Leucine rich repeat containing 42 (LRRC42) in Chlorocebus sabaeus

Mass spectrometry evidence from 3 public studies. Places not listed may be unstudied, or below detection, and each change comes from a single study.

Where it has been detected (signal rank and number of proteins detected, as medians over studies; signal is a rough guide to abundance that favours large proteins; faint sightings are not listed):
• Vero E6 cells — no. 3000 of 5100 (2 studies, 2700 to 3300)
• Vero E6 cells (Chlorocebus sabaeus with Severe acute respiratory syndrome coronavirus 2) — no. 3200 of 5200 (2 studies, 2600 to 3800)
• COS-7 cells — no. 4600 of 7900 (1 study)